**UDP-hexose**

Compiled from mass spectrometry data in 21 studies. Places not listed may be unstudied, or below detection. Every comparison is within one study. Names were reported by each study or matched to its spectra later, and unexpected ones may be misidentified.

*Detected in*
- K562 cells (Homo sapiens) [6 studies]
- liver (Mus musculus) [4 studies]
- kidney (Mus musculus) [4 studies]
- cultured cells (Bacillus subtilis) [1 study]
- U2OS cells (Homo sapiens) [1 study]
- left ventricle (Homo sapiens) [1 study]
- cortical organoids (Homo sapiens) [1 study]
- lymphoblastoid cells (Homo sapiens) [1 study]
- iPSC-derived cardiomyocytes (Homo sapiens) [1 study]
- CAR-T cells (Homo sapiens) [1 study]
- red blood cells (Homo sapiens) [1 study]
- red blood cells (Homo sapiens with Babesia divergens) [1 study]
- SEM cells (Homo sapiens) [1 study]
- choroid plexus (Mus musculus) [1 study]
- KPC FC1245 cells (Mus musculus) [1 study]
- Panc02 cells (Mus musculus) [1 study]
- MEL cells (Mus musculus) [1 study]

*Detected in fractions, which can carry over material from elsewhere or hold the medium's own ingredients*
- erythrocyte culture medium, culture medium (Homo sapiens with Babesia divergens) [1 study]

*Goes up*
- 0.15 mM MnCl2 vs untreated [Bacillus subtilis yqgC sodA double mutant cells grown in LB]: 1.8× (n=3)
- 0.15 mM MnCl2 for 60 min vs untreated, mneP mneS deletion [Bacillus subtilis CU1065 cells grown in LB]: 2× (n=3)
- 0.15 mM MnCl2 for 60 min vs untreated, yqgC sodA deletion [Bacillus subtilis CU1065 cells grown in LB]: 1.9× (n=3)

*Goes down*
- 100 nM folic acid vs 2,000 nM folic acid (6 days) [human K562 cells cultured in RPMI]: 1.5× (n=4)